Title: NIP7, 60S ribosome subunit biogenesis protein NIP7 homolog in Chlorocebus sabaeus [A0A0D9QVU9]

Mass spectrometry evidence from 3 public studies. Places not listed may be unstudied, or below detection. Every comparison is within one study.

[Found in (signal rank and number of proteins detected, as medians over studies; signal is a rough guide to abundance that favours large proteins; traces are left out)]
• COS-7 cells — no. 2600 of 7900 (1 study)
• Vero E6 cells (Chlorocebus sabaeus with Severe acute respiratory syndrome coronavirus 2) — no. 2600 of 5300 (2 studies, 2000 to 3300)
• Vero E6 cells — no. 3500 of 6100 (1 study)